## Caenorhabditis elegans col-175 (COLlagen)

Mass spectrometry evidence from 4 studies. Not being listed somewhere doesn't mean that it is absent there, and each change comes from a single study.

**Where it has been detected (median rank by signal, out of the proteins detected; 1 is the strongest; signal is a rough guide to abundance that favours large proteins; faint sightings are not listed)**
young adult	rank 1600 of 5200 (2 studies, 540 to 2700)
whole organism	rank 2700 of 4500 (1 study)

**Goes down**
whole Caenorhabditis elegans worms; ufd-3 mutant vs wild type: 2.5x (n=3)
1-day-old adult Caenorhabditis elegans wild-type worms; cisplatin (300 ug/ml, 6 h) vs untreated: 2.7x (n=4)
1-day-old adult Caenorhabditis elegans sek-1 mutant worms; cisplatin (300 ug/ml, 6 h) vs untreated, in sek-1 mutants: 2.4x (n=4)